**Lipids of the kidney in sedentary adult female F344 rats (reversed-phase positive-mode LC-MS) (1 to 206 of 412)**

Kidneys were taken from adult female Fischer 344 rats that served as sedentary controls in an endurance treadmill training study. Each day these controls were placed on a stationary treadmill for 15 minutes to match the handling of the trained animals. Powdered kidney was extracted with isopropanol and analysed by untargeted reversed-phase liquid chromatography–mass spectrometry in positive ion mode, which detects choline-containing phospholipids, sphingomyelins, neutral glycerolipids and acylcarnitines well.

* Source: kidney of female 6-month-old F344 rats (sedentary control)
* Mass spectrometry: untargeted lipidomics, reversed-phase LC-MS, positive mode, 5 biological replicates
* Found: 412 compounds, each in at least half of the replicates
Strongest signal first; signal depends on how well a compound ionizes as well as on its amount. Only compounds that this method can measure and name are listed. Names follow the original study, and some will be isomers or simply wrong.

1. PC 36:4
2. PC 34:1
3. PC 38:4
4. PC 34:2
5. SM 34:1;O2
6. PC 32:0
7. PC 36:2
8. TG 16:0_18:1_18:2
9. PC 38:6
10. PE 18:0_20:4
11. SM 42:1;O2
12. SM 42:2;O2
13. TG 18:1_18:1_18:2
14. PC 36:3
15. TG 50:2
16. TG 16:1_18:1_18:2
17. TG 16:0_18:1_18:1
18. PC 38:5
19. PC 36:1
20. TG 18:1_18:2_18:2
21. TG 16:0_16:0_18:1
22. PC O-36:5
23. PE 36:4
24. PE 18:1_20:4
25. TG 54:3
26. PE O-16:1/20:4
27. LPC 18:0
28. TG 54:2
29. TG 50:3
30. TG 52:2
31. PE O-18:1/20:4
32. TG 52:1
33. SM 40:1;O2
34. PC 40:6
35. Carnitine
36. PC 34:0
37. Glycerophosphocholine
38. PS 18:0_20:4
39. CAR 2:0
40. TG 54:6
41. PE O-18:2/20:4 or PE O-16:1/22:5
42. PC 38:3
43. CoQ9H2
44. TG 52:3
45. LPC 16:0
46. TG 54:1
47. PC 32:1
48. PE 38:6
49. SM 42:3;O2
50. Coenzyme Q9
51. PE 36:3
52. TG 48:1
53. PC 37:4
54. PC O-36:4
55. PE 18:0_18:2
56. TG 16:0_16:0_16:0 or TG 14:0_16:0_18:0
57. TG 14:0_16:0_18:2 or TG 14:0_16:1_18:1
58. PE 34:2
59. TG 56:6
60. PC O-38:5
61. PE O-16:1/22:6
62. TG 54:5
63. SM 42:0;O2
64. TG 56:4
65. PC 36:5
66. SM 34:2;O2
67. PC 40:8
68. SM 38:1;O2
69. TG 56:3
70. TG 56:7
71. PC 40:5
72. TG 16:1_18:2_18:2
73. TG 16:0_18:1_22:4
74. TG 16:0_16:0_18:0
75. SM 36:1;O2
76. TG 16:1_16:1_18:2
77. SM 40:2;O2
78. TG 16:0_18:2_20:4
79. TG 16:0_18:2_18:3
80. PC 30:0
81. SM 34:0;O2
82. SM 41:1;O2
83. PC 31:0
84. PC 40:7
85. PE 34:1
86. PC 34:3
87. PC 33:1
88. Cer 18:1;O2/24:0
89. PC O-34:2
90. PI 18:0_20:4
91. PC O-34:1
92. PC 35:1
93. DG 18:0_20:4
94. TG 52:4
95. TG 16:0_16:0_22:6
96. PC 40:4
97. CAR 16:0
98. TG 53:2
99. PC 35:2
100. TG 16:0_18:1_22:6
101. SM 35:1;O2
102. TG 58:6
103. TG 18:0_18:1_22:6
104. TG 51:3
105. TG 16:0_18:2_22:6
106. PE 18:0_22:4
107. CAR 18:0;O
108. TG 51:1
109. CAR 18:1
110. TG 51:2
111. PE 18:0_20:3
112. CoQ10H2
113. PC 37:6
114. TG 56:2
115. TG 18:2_18:2_22:4
116. Cer 18:2;O2/24:0
117. TG 48:3
118. PC O-32:1
119. PC O-38:6
120. TG 18:2_18:2_18:3
121. PC 38:2
122. CAR 18:0
123. DG 16:0_20:4
124. PE O-16:1/22:4
125. PC 33:0
126. CAR 3:0
127. TG 53:4
128. PC 35:4
129. PE O-36:4
130. TG 16:0_16:0_20:0
131. PE 36:1
132. PE 40:6
133. PC O-38:7
134. TG 49:2
135. PC O-32:0
136. LPC 18:2
137. PE O-18:2/22:6
138. SM 38:0;O3
139. TG 15:0_16:0_18:0 or TG 16:0_16:0_17:1 or TG 16:0_16:1_17:0
140. PE O-16:1/18:1 or PE O-18:2/16:0
141. TG 12:0_16:0_18:1 or TG 10:0_18:0_18:1 or TG 14:0_16:0_16:1
142. TG 58:9
143. PE O-18:1/22:6
144. TG 53:3
145. PE 36:5
146. TG 18:2_18:2_20:4
147. TG 58:8
148. DG 16:0_18:2
149. TG 58:5
150. Coenzyme Q10
151. TG 54:4
152. PE 40:7
153. CAR 4:0
154. PC 41:3
155. PC O-36:1
156. LPC 18:1
157. SM 41:2;O2
158. PS 36:2
159. TG 55:3
160. CAR 20:4
161. PE O-38:4
162. PC 36:0
163. TG 14:0_16:0_16:0 or TG 12:0_16:0_18:0
164. PE O-18:1/22:4
165. CAR 18:1;O
166. PC O-38:4
167. PE O-37:5
168. CE 20:4
169. TG 58:10
170. CAR 18:2
171. PE O-38:5
172. TG 58:3
173. PC 32:2
174. PE O-18:2/18:1
175. LPC 20:4
176. TG 53:1
177. TG 52:6
178. TG 16:0_18:0_22:6
179. PS 40:7
180. CE 22:6
181. SM 36:2;O2
182. TG 54:7
183. TG 46:2
184. PC O-40:7
185. PC 34:4
186. PC 39:4
187. TG 55:2
188. TG 56:1
189. SM 44:2;O2
190. SM 33:1;O2
191. SM 38:2;O2
192. DG 16:0_18:1
193. Cholesterol
194. PE 16:0_20:4
195. TG 55:4
196. TG 51:4
197. SM 43:1;O2
198. PC 37:2
199. SM 40:1;O3
200. PC 38:7
201. TG 38:2
202. TG 58:4
203. PE 40:5
204. PE O-18:1/18:1
205. TG 16:0_16:0_17:0 or TG 15:0_16:0_18:0 or TG 14:0_16:0_19:0
206. CAR 14:0

Phosphatidylcholines lead the list, with arachidonate-rich species such as PC 38:4 and PE 18:0_20:4 prominent, as expected for kidney membranes. Ubiquinone is mainly the CoQ9 form, typical of rodents. Triglycerides are abundant, and some may come from fat attached to the kidney; signal in positive mode also depends on how well each lipid class ionizes, so ranks across classes are not direct amounts.